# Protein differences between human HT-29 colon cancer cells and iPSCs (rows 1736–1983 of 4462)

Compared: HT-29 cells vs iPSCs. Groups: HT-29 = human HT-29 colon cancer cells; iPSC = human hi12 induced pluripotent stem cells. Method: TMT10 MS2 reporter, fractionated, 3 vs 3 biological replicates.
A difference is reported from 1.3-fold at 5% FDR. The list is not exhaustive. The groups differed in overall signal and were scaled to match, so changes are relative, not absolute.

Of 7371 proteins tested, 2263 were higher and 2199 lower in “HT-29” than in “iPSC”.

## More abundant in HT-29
- PAK2, Serine/threonine-protein kinase PAK 2  2.2-fold, 3/3 agree, q=5e-09
- AMOT, Angiomotin  2.2-fold, 3/3 agree, q=5e-06
- HMGB2, High mobility group protein B2  2.2-fold, 3/3 agree, q=9e-09
- PURB, Transcriptional regulator protein Pur-beta  2.2-fold, 3/3 agree, q=1e-06
- ARL13B, ADP-ribosylation factor-like protein 13B  2.2-fold, 3/3 agree, q=5e-06
- UBASH3B, Ubiquitin-associated and SH3 domain-containing protein B  2.2-fold, 3/3 agree, q=1e-07
- PPP3CA, Protein phosphatase 3 catalytic subunit alpha  2.2-fold, 3/3 agree, q=4e-09
- RRP8, Ribosomal RNA-processing protein 8  2.2-fold, 3/3 agree, q=4e-07
- RRP36, Ribosomal RNA processing protein 36 homolog  2.2-fold, 3/3 agree, q=2e-07
- CA2, Carbonic anhydrase 2  2.2-fold, 3/3 agree, q=3e-07
- HDGF, Hepatoma-derived growth factor  2.2-fold, 3/3 agree, q=2e-09
- CLIP1, CAP-Gly domain-containing linker protein 1  2.2-fold, 3/3 agree, q=5e-09
- SERPINB8, Serpin B8  2.2-fold, 3/3 agree, q=1e-07
- H2BC13, Histone H2B type 1-L  2.2-fold, 3/3 agree, q=4e-06
- FAM210A, Protein FAM210A  2.1-fold, 3/3 agree, q=3e-07
- MTMR1, Phosphatidylinositol-3-phosphate phosphatase MTMR1  2.1-fold, 3/3 agree, q=4e-09
- TMEM106B, Transmembrane protein 106B  2.1-fold, 3/3 agree, q=9e-06
- PPP1R11, E3 ubiquitin-protein ligase PPP1R11  2.1-fold, 3/3 agree, q=2e-07
- VTI1A, Vesicle transport through interaction with t-SNAREs homolog 1A  2.1-fold, 3/3 agree, q=2e-07
- TOR4A, Torsin-4A  2.1-fold, 3/3 agree, q=5e-08
- MEMO1, Protein MEMO1  2.1-fold, 3/3 agree, q=2e-07
- RALGAPA2, Ral GTPase-activating protein subunit alpha-2  2.1-fold, 3/3 agree, q=2e-07
- CSTB, Cystatin-B  2.1-fold, 3/3 agree, q=2e-06
- AAGAB, Alpha- and gamma-adaptin-binding protein p34  2.1-fold, 3/3 agree, q=3e-07
- RAB7A, Ras-related protein Rab-7a  2.1-fold, 3/3 agree, q=7e-09
- MIEN1, Migration and invasion enhancer 1  2.1-fold, 3/3 agree, q=7e-07
- MLKL, Mixed lineage kinase domain-like protein  2.1-fold, 3/3 agree, q=4e-07
- TERF2, Telomeric repeat-binding factor 2  2.1-fold, 3/3 agree, q=6e-08
- RFK, Riboflavin kinase  2.1-fold, 3/3 agree, q=5e-06
- CRACR2A, EF-hand calcium-binding domain-containing protein 4B  2.1-fold, 3/3 agree, q=3e-06
- WDR13, WD repeat-containing protein 13  2.1-fold, 3/3 agree, q=1e-05
- BORCS7, BLOC-1-related complex subunit 7  2.1-fold, 3/3 agree, q=2e-05
- MTHFSD, Methenyltetrahydrofolate synthase domain-containing protein  2.1-fold, 3/3 agree, q=3e-07
- PROCR, Endothelial protein C receptor  2.1-fold, 3/3 agree, q=9e-05
- MITD1, MIT domain-containing protein 1  2.1-fold, 3/3 agree, q=0.04
- MECR, Enoyl-[acyl-carrier-protein] reductase, mitochondrial  2.1-fold, 3/3 agree, q=4e-08
- PDLIM5, PDZ and LIM domain protein 5  2.1-fold, 3/3 agree, q=3e-09
- TDRD7, Tudor domain-containing protein 7  2.1-fold, 3/3 agree, q=2e-05
- AIFM2, Ferroptosis suppressor protein 1  2.1-fold, 3/3 agree, q=2e-06
- MARS2, Methionine--tRNA ligase, mitochondrial  2.1-fold, 3/3 agree, q=3e-08
- NADK2, NAD kinase 2, mitochondrial  2.1-fold, 3/3 agree, q=3e-05
- NADSYN1, Glutamine-dependent NAD(+) synthetase  2.1-fold, 3/3 agree, q=3e-07
- SDSL, Serine dehydratase-like  2.1-fold, 3/3 agree, q=4e-07
- HMBS, Porphobilinogen deaminase  2.1-fold, 3/3 agree, q=4e-09
- ACAD9, Complex I assembly factor ACAD9, mitochondrial  2.1-fold, 3/3 agree, q=9e-07
- ADISSP, Adipose-secreted signaling protein  2.1-fold, 3/3 agree, q=3e-06
- ATAD3A, ATPase family AAA domain-containing protein 3A  2.1-fold, 3/3 agree, q=2e-08
- FEN1, Flap endonuclease 1  2.1-fold, 3/3 agree, q=2e-09
- ZHX3, Zinc fingers and homeoboxes protein 3  2.1-fold, 3/3 agree, q=0.0008
- SRXN1, Sulfiredoxin-1  2.1-fold, 3/3 agree, q=3e-06
- EXOC6, Exocyst complex component 6  2.1-fold, 3/3 agree, q=9e-07
- CD58, Lymphocyte function-associated antigen 3  2.1-fold, 3/3 agree, q=2e-05
- ADPGK, ADP-dependent glucokinase  2.1-fold, 3/3 agree, q=5e-08
- SFXN1, Sideroflexin-1  2.1-fold, 3/3 agree, q=6e-09
- ADK, Adenosine kinase  2.1-fold, 3/3 agree, q=2e-09
- GRK2, Beta-adrenergic receptor kinase 1  2.1-fold, 3/3 agree, q=2e-06
- SSBP1, Single-stranded DNA-binding protein, mitochondrial  2.1-fold, 3/3 agree, q=9e-09
- FAH, Fumarylacetoacetase  2.1-fold, 3/3 agree, q=2e-08
- XPNPEP1, Xaa-Pro aminopeptidase 1  2.1-fold, 3/3 agree, q=2e-09
- THAP4, Peroxynitrite isomerase THAP4  2.1-fold, 3/3 agree, q=0.0002
- PDCD5, Programmed cell death protein 5  2.1-fold, 3/3 agree, q=7e-08
- LRRFIP1, Leucine-rich repeat flightless-interacting protein 1  2.1-fold, 3/3 agree, q=2e-09
- EIF3J, Eukaryotic translation initiation factor 3 subunit J  2.1-fold, 3/3 agree, q=1e-09
- SLBP, Histone RNA hairpin-binding protein  2.1-fold, 3/3 agree, q=2e-07
- RAE1, mRNA export factor RAE1  2.1-fold, 3/3 agree, q=1e-08
- RUNX2/RUNX3, Runt-related transcription factor 2  2.1-fold, 3/3 agree, q=0.001
- ARFGAP2, ADP-ribosylation factor GTPase-activating protein 2  2.1-fold, 3/3 agree, q=9e-09
- LYRM1, LYR motif-containing protein 1  2.1-fold, 3/3 agree, q=4e-05
- FMR1, Fragile X messenger ribonucleoprotein 1  2.1-fold, 3/3 agree, q=2e-09
- ENPP4, Bis(5'-adenosyl)-triphosphatase ENPP4  2.1-fold, 3/3 agree, q=6e-05
- RRAS, Ras-related protein R-Ras  2.1-fold, 3/3 agree, q=9e-06
- VPS50, Syndetin  2.1-fold, 3/3 agree, q=1e-05
- ACTR2, Actin-related protein 2  2.1-fold, 3/3 agree, q=1e-09
- PSME2, Proteasome activator complex subunit 2  2.1-fold, 3/3 agree, q=4e-09
- PRPF18, Pre-mRNA-splicing factor 18  2.1-fold, 3/3 agree, q=1e-06
- CCDC92, Coiled-coil domain-containing protein 92  2.1-fold, 3/3 agree, q=6e-05
- KHNYN, Protein KHNYN  2.1-fold, 3/3 agree, q=4e-07
- EIF2A, Eukaryotic translation initiation factor 2A  2.1-fold, 3/3 agree, q=2e-09
- SH3BGRL2, SH3 domain-binding glutamic acid-rich-like protein 2  2.1-fold, 3/3 agree, q=4e-06
- ASAP1, Arf-GAP with SH3 domain, ANK repeat and PH domain-containing protein 1  2.1-fold, 3/3 agree, q=1e-05
- LRRC8E, Volume-regulated anion channel subunit LRRC8E  2.1-fold, 3/3 agree, q=4e-06
- CFL1, Cofilin-1  2.1-fold, 3/3 agree, q=1e-07
- RAB1B, Ras-related protein Rab-1B  2.1-fold, 3/3 agree, q=2e-08
- SHROOM1, Protein Shroom1  2.1-fold, 3/3 agree, q=2e-05
- Mgu, Uroporphyrinogen-III synthase  2.1-fold, 3/3 agree, q=0.0002
- RAB5C, Ras-related protein Rab-5C  2.1-fold, 3/3 agree, q=2e-08
- TSC22D4, TSC22 domain family protein 4  2.1-fold, 3/3 agree, q=0.003
- ARPC5L, Actin-related protein 2/3 complex subunit 5-like protein  2.1-fold, 3/3 agree, q=1e-07
- ERVK3-1, Endogenous retrovirus group K3 member 1  2.1-fold, 3/3 agree, q=3e-07
- TALDO1, Transaldolase  2.1-fold, 3/3 agree, q=3e-09
- CLK3, Dual specificity protein kinase CLK3  2.1-fold, 3/3 agree, q=2e-05
- PSPH, Phosphoserine phosphatase  2.1-fold, 3/3 agree, q=1e-06
- PIK3R1, Phosphatidylinositol 3-kinase regulatory subunit alpha  2.1-fold, 3/3 agree, q=8e-08
- NSMCE2, E3 SUMO-protein ligase NSE2  2.1-fold, 3/3 agree, q=8e-08
- PICALM, Phosphatidylinositol-binding clathrin assembly protein  2-fold, 3/3 agree, q=9e-08
- NEK6, Serine/threonine-protein kinase Nek6  2-fold, 3/3 agree, q=9e-06
- SAR1B, Small COPII coat GTPase SAR1B  2-fold, 3/3 agree, q=2e-05
- TRMT2A, tRNA (uracil-5-)-methyltransferase homolog A  2-fold, 3/3 agree, q=4e-08
- MTIF3, Translation initiation factor IF-3, mitochondrial  2-fold, 3/3 agree, q=8e-06
- DCBLD1, Discoidin, CUB and LCCL domain-containing protein 1  2-fold, 3/3 agree, q=0.002
- ACP6, Lysophosphatidic acid phosphatase type 6  2-fold, 3/3 agree, q=0.0001
- GPD1L, Glycerol-3-phosphate dehydrogenase 1-like protein  2-fold, 3/3 agree, q=9e-08
- KMT2E, Inactive histone-lysine N-methyltransferase 2E  2-fold, 3/3 agree, q=0.002
- RIN1, Ras and Rab interactor 1  2-fold, 3/3 agree, q=3e-07
- NFKBIE, NF-kappa-B inhibitor epsilon  2-fold, 3/3 agree, q=2e-05
- PDRG1, p53 and DNA damage-regulated protein 1  2-fold, 3/3 agree, q=2e-07
- MRE11, Double-strand break repair protein MRE11  2-fold, 3/3 agree, q=5e-09
- COX19, Cytochrome c oxidase assembly protein COX19  2-fold, 3/3 agree, q=2e-06
- MRPL35, Large ribosomal subunit protein bL35m  2-fold, 3/3 agree, q=2e-05
- CALCOCO2, Calcium-binding and coiled-coil domain-containing protein 2  2-fold, 3/3 agree, q=4e-08
- H1-4, Histone H1.4  2-fold, 3/3 agree, q=2e-06
- FAM50A, Protein FAM50A  2-fold, 3/3 agree, q=5e-09
- TSEN34, tRNA-splicing endonuclease subunit Sen34  2-fold, 3/3 agree, q=1e-06
- IRS1, Insulin receptor substrate 1  2-fold, 3/3 agree, q=4e-07
- TPRN, Taperin  2-fold, 3/3 agree, q=5e-06
- WDR55, WD repeat-containing protein 55  2-fold, 3/3 agree, q=5e-07
- KIF3B, Kinesin-like protein KIF3B  2-fold, 3/3 agree, q=5e-09
- COP1, E3 ubiquitin-protein ligase COP1  2-fold, 3/3 agree, q=7e-06
- TK2, Thymidine kinase 2, mitochondrial  2-fold, 3/3 agree, q=0.0003
- SDF4, 45 kDa calcium-binding protein  2-fold, 3/3 agree, q=4e-09
- ARFGEF2, Brefeldin A-inhibited guanine nucleotide-exchange protein 2  2-fold, 3/3 agree, q=2e-08
- VPS52, Vacuolar protein sorting-associated protein 52 homolog  2-fold, 3/3 agree, q=2e-08
- AGRN, Agrin  2-fold, 3/3 agree, q=4e-09
- DENND5B, DENN domain-containing protein 5B  2-fold, 3/3 agree, q=4e-06

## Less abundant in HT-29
- FXR1, RNA-binding protein FXR1  2.1-fold, 3/3 agree, q=1e-08
- GPSM1, G-protein-signaling modulator 1  2.1-fold, 3/3 agree, q=2e-06
- POMGNT2, Protein O-linked-mannose beta-1,4-N-acetylglucosaminyltransferase 2  2.1-fold, 3/3 agree, q=9e-05
- PDHA1, Pyruvate dehydrogenase E1 component subunit alpha, somatic form, mitochondrial  2.1-fold, 3/3 agree, q=2e-09
- WDR4, tRNA (guanine-N(7)-)-methyltransferase non-catalytic subunit WDR4  2.1-fold, 3/3 agree, q=1e-07
- PAIP2, Polyadenylate-binding protein-interacting protein 2  2.1-fold, 3/3 agree, q=4e-05
- ZYG11B, Protein zyg-11 homolog B  2.1-fold, 3/3 agree, q=7e-05
- RAP1GAP2, Rap1 GTPase-activating protein 2  2.1-fold, 3/3 agree, q=8e-07
- MAP2K7, Dual specificity mitogen-activated protein kinase kinase 7  2.1-fold, 3/3 agree, q=2e-06
- MAP4K3, Mitogen-activated protein kinase kinase kinase kinase 3  2.1-fold, 3/3 agree, q=2e-06
- KIF5A, Kinesin heavy chain isoform 5A  2.1-fold, 3/3 agree, q=2e-07
- USP9X, Ubiquitin carboxyl-terminal hydrolase 9X  2.1-fold, 3/3 agree, q=1e-08
- MID1IP1, Mid1-interacting protein 1  2.1-fold, 3/3 agree, q=2e-05
- TBCD, Tubulin-specific chaperone D  2.1-fold, 3/3 agree, q=1e-06
- RIOK1, Serine/threonine-protein kinase RIO1  2.1-fold, 3/3 agree, q=4e-08
- PHLPP1, PH domain leucine-rich repeat-containing protein phosphatase 1  2.1-fold, 3/3 agree, q=3e-06
- CXADR, Coxsackievirus and adenovirus receptor  2.1-fold, 3/3 agree, q=6e-09
- TOP2B, DNA topoisomerase 2-beta  2.1-fold, 3/3 agree, q=1e-08
- GID4, Glucose-induced degradation protein 4 homolog  2.1-fold, 3/3 agree, q=0.0004
- TELO2, Telomere length regulation protein TEL2 homolog  2.1-fold, 3/3 agree, q=4e-07
- FLNA, Filamin-A  2.1-fold, 3/3 agree, q=1e-09
- SMCR8, Guanine nucleotide exchange protein SMCR8  2.1-fold, 3/3 agree, q=2e-07
- GGH, Gamma-glutamyl hydrolase  2.1-fold, 3/3 agree, q=3e-06
- MTA1, Metastasis-associated protein MTA1  2.1-fold, 3/3 agree, q=5e-07
- VDAC3, Non-selective voltage-gated ion channel VDAC3  2.1-fold, 3/3 agree, q=6e-07
- PRIM2, DNA primase large subunit  2.1-fold, 3/3 agree, q=7e-09
- NME3, Nucleoside diphosphate kinase 3  2.1-fold, 3/3 agree, q=0.0006
- IFT27, Intraflagellar transport protein 27 homolog  2.1-fold, 3/3 agree, q=2e-07
- NSD1, Histone-lysine N-methyltransferase, H3 lysine-36 specific  2.1-fold, 3/3 agree, q=5e-09
- TRIM36, E3 ubiquitin-protein ligase TRIM36  2.1-fold, 3/3 agree, q=6e-05
- EIF4A2, Eukaryotic initiation factor 4A-II  2.1-fold, 3/3 agree, q=1e-07
- SGTB, Small glutamine-rich tetratricopeptide repeat-containing protein beta  2.1-fold, 3/3 agree, q=5e-05
- LARS2, Leucine--tRNA ligase, mitochondrial  2.1-fold, 3/3 agree, q=1e-07
- RAI14, Ankycorbin  2.1-fold, 3/3 agree, q=9e-09
- GTF2A2, Transcription initiation factor IIA subunit 2  2.1-fold, 3/3 agree, q=2e-05
- NUCKS1, Nuclear ubiquitous casein and cyclin-dependent kinase substrate 1  2.1-fold, 3/3 agree, q=5e-07
- POGZ, Pogo transposable element with ZNF domain  2.1-fold, 3/3 agree, q=1e-08
- MLF1, Myeloid leukemia factor 1  2.1-fold, 3/3 agree, q=9e-06
- DSTYK, Dual serine/threonine and tyrosine protein kinase  2.1-fold, 3/3 agree, q=9e-05
- GAA, Lysosomal alpha-glucosidase  2.1-fold, 3/3 agree, q=4e-07
- COMMD1, COMM domain-containing protein 1  2.1-fold, 3/3 agree, q=0.002
- CNOT10, CCR4-NOT transcription complex subunit 10  2.1-fold, 3/3 agree, q=1e-06
- ZMYM3, Zinc finger MYM-type protein 3  2.1-fold, 3/3 agree, q=1e-08
- NCK2, Cytoplasmic protein NCK2  2.1-fold, 3/3 agree, q=6e-07
- GTF2E1, General transcription factor IIE subunit 1  2.1-fold, 3/3 agree, q=1e-07
- PDLIM7, PDZ and LIM domain protein 7  2.1-fold, 3/3 agree, q=2e-08
- JMJD1C, Probable JmjC domain-containing histone demethylation protein 2C  2.1-fold, 3/3 agree, q=2e-09
- CHD8, Chromodomain-helicase-DNA-binding protein 8  2.1-fold, 3/3 agree, q=6e-09
- AHCYL2, Adenosylhomocysteinase 3  2.1-fold, 3/3 agree, q=2e-05
- TDP1, Tyrosyl-DNA phosphodiesterase 1  2.1-fold, 3/3 agree, q=6e-06
- KIF7, Kinesin-like protein KIF7  2.1-fold, 3/3 agree, q=1e-07
- PIP5K1A, Phosphatidylinositol 4-phosphate 5-kinase type-1 alpha  2.1-fold, 3/3 agree, q=1e-05
- METTL13, eEF1A lysine and N-terminal methyltransferase  2.1-fold, 3/3 agree, q=9e-09
- NPC2, NPC intracellular cholesterol transporter 2  2.1-fold, 3/3 agree, q=5e-08
- MGRN1, E3 ubiquitin-protein ligase MGRN1  2.1-fold, 3/3 agree, q=1e-05
- EHMT2, Histone-lysine N-methyltransferase EHMT2  2.1-fold, 3/3 agree, q=6e-07
- MLH1, DNA mismatch repair protein Mlh1  2.1-fold, 3/3 agree, q=3e-08
- TMSB4X, Thymosin beta-4  2.1-fold, 3/3 agree, q=2e-06
- CHD6, Chromodomain-helicase-DNA-binding protein 6  2.1-fold, 3/3 agree, q=5e-05
- DNAAF2, Protein kintoun  2.1-fold, 3/3 agree, q=8e-07
- KCTD18, BTB/POZ domain-containing protein KCTD18  2-fold, 3/3 agree, q=0.0006
- FAM234A, Protein FAM234A  2-fold, 3/3 agree, q=1e-06
- RAB9A, Ras-related protein Rab-9A  2-fold, 3/3 agree, q=2e-06
- RNF145, RING finger protein 145  2-fold, 3/3 agree, q=0.002
- TRAPPC8, Trafficking protein particle complex subunit 8  2-fold, 3/3 agree, q=1e-07
- SORBS2, Sorbin and SH3 domain-containing protein 2  2-fold, 3/3 agree, q=0.0001
- USP32, Ubiquitin carboxyl-terminal hydrolase 32  2-fold, 3/3 agree, q=9e-07
- MAK16, Protein MAK16 homolog  2-fold, 3/3 agree, q=9e-07
- CLASP1, CLIP-associating protein 1  2-fold, 3/3 agree, q=9e-08
- ZNF691, Zinc finger protein 691  2-fold, 3/3 agree, q=0.0002
- XPO7, Exportin-7  2-fold, 3/3 agree, q=5e-08
- DST, Dystonin  2-fold, 3/3 agree, q=1e-09
- SLC33A1, Acetyl-coenzyme A transporter 1  2-fold, 3/3 agree, q=5e-06
- DCP1B, mRNA-decapping enzyme 1B  2-fold, 3/3 agree, q=3e-05
- GEMIN8, Gem-associated protein 8  2-fold, 3/3 agree, q=3e-05
- HACL1, 2-hydroxyacyl-CoA lyase 1  2-fold, 3/3 agree, q=5e-07
- SLC26A6, Solute carrier family 26 member 6  2-fold, 3/3 agree, q=0.0001
- UBTD2, Ubiquitin domain-containing protein 2  2-fold, 3/3 agree, q=0.0002
- MAPK12, Mitogen-activated protein kinase 12  2-fold, 3/3 agree, q=0.002
- ASH2L, Set1/Ash2 histone methyltransferase complex subunit ASH2  2-fold, 3/3 agree, q=3e-08
- CDC16, Cell division cycle protein 16 homolog  2-fold, 3/3 agree, q=2e-08
- TMX1, Thioredoxin-related transmembrane protein 1  2-fold, 3/3 agree, q=6e-07
- PLK1, Serine/threonine-protein kinase PLK1  2-fold, 3/3 agree, q=3e-08
- ORC4, Origin recognition complex subunit 4  2-fold, 3/3 agree, q=2e-06
- TBCK, TBC domain-containing protein kinase-like protein  2-fold, 3/3 agree, q=0.005
- METTL8, tRNA N(3)-cytidine methyltransferase METTL8, mitochondrial  2-fold, 3/3 agree, q=7e-06
- DHTKD1, 2-oxoadipate dehydrogenase complex component E1  2-fold, 3/3 agree, q=2e-06
- ATP1B3, Sodium/potassium-transporting ATPase subunit beta-3  2-fold, 3/3 agree, q=1e-08
- PDLIM4, PDZ and LIM domain protein 4  2-fold, 3/3 agree, q=1e-06
- YBEY, Endoribonuclease YbeY  2-fold, 3/3 agree, q=5e-05
- VPS37A, Vacuolar protein sorting-associated protein 37A  2-fold, 3/3 agree, q=6e-05
- DYSF, Dysferlin  2-fold, 3/3 agree, q=9e-05
- ZNF8, Zinc finger protein 8  2-fold, 3/3 agree, q=1e-05
- VDAC1, Non-selective voltage-gated ion channel VDAC1  2-fold, 3/3 agree, q=2e-07
- MCRS1, Microspherule protein 1  2-fold, 3/3 agree, q=3e-05
- VRK1, Serine/threonine-protein kinase VRK1  2-fold, 3/3 agree, q=4e-08
- MAP2K4, Dual specificity mitogen-activated protein kinase kinase 4  2-fold, 3/3 agree, q=1e-06
- MASTL, Serine/threonine-protein kinase greatwall  2-fold, 3/3 agree, q=6e-08
- SGO2, Shugoshin 2  2-fold, 3/3 agree, q=7e-06
- UNC13B, Protein unc-13 homolog B  2-fold, 3/3 agree, q=6e-07
- TRIM65, E3 ubiquitin-protein ligase TRIM65  2-fold, 3/3 agree, q=1e-06
- FRMD4A, FERM domain-containing protein 4A  2-fold, 3/3 agree, q=4e-06
- DTL, Denticleless protein homolog  2-fold, 3/3 agree, q=2e-09
- MELK, Maternal embryonic leucine zipper kinase  2-fold, 3/3 agree, q=6e-06
- UBXN7, UBX domain-containing protein 7  2-fold, 3/3 agree, q=3e-07
- CTDP1, RNA polymerase II subunit A C-terminal domain phosphatase  2-fold, 3/3 agree, q=8e-08
- GSTZ1, Maleylacetoacetate isomerase  2-fold, 3/3 agree, q=8e-06
- CCDC152, Coiled-coil domain-containing protein 152  2-fold, 3/3 agree, q=4e-05
- APOO, MICOS complex subunit MIC26  2-fold, 3/3 agree, q=4e-05
- KDM1A, Lysine-specific histone demethylase 1A  2-fold, 3/3 agree, q=3e-08
- TOP2A, DNA topoisomerase 2-alpha  2-fold, 3/3 agree, q=6e-09
- UNC119, Protein unc-119 homolog A  2-fold, 3/3 agree, q=0.001
- GLB1, Beta-galactosidase  2-fold, 3/3 agree, q=3e-05
- RAPGEF1, Rap guanine nucleotide exchange factor 1  2-fold, 3/3 agree, q=2e-05
- NAB2, NGFI-A-binding protein 2  2-fold, 3/3 agree, q=9e-06
- ZNF48, Zinc finger protein 48  2-fold, 3/3 agree, q=4e-08
- SAAL1, Protein SAAL1  2-fold, 3/3 agree, q=1e-05
- CXXC1, CXXC-type zinc finger protein 1  2-fold, 3/3 agree, q=2e-06
- DNAJC16, DnaJ homolog subfamily C member 16  2-fold, 3/3 agree, q=6e-07
- CERT1, Ceramide transfer protein  2-fold, 3/3 agree, q=7e-08
- PARVB, Beta-parvin  2-fold, 3/3 agree, q=7e-06
- CIBAR1, CBY1-interacting BAR domain-containing protein 1  2-fold, 2/2 agree, q=0.007
- CCDC77, Coiled-coil domain-containing protein 77  2-fold, 3/3 agree, q=0.0002
- SH3GL1, Endophilin-A2  2-fold, 3/3 agree, q=2e-09